# N-acetyltransferase SLI1 (SLI1) in Saccharomyces cerevisiae

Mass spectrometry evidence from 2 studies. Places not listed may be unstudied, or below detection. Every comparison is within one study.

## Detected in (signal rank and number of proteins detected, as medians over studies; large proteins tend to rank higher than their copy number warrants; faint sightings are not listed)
* cultured cells  no. 2400 of 4100 (2 studies, 1900 to 2900)

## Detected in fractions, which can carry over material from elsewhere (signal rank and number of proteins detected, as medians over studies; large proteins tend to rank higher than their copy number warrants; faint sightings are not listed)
* cultured cells, 78,000 g pellet  no. 790 of 2800 (1 study)

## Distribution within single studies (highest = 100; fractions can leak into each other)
* fractions of cultured cells: 78,000 g pellet 100, cytosol 34, 24,000 g pellet 33, 12,000 g pellet 33, down to 6,000 g pellet 23